## CHLRE_01g013700v5 Uncharacterized protein, Chlamydomonas reinhardtii

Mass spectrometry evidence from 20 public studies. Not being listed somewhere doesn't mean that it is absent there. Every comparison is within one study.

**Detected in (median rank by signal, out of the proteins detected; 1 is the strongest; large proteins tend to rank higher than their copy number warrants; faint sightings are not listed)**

- cultured cells  rank 150 of 2300 (15 studies, middle half 88 to 240)

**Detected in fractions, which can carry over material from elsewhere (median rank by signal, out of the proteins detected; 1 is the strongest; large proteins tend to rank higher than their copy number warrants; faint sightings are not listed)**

- cultured cells, membranes  rank 35 of 1800 (1 study)
- cultured cells, lipid droplets  rank 20 of 390 (1 study)
- cultured cells, thylakoids  rank 66 of 2200 (1 study)
- cultured cells, thylakoid membranes  rank 56 of 1300 (1 study)
- thylakoids, BN-PAGE gel region  rank 46 of 820 (1 study)
- cultured cells, mitochondria  rank 48 of 600 (1 study)
- cultured cells, extracellular vesicles  rank 310 of 1400 (1 study)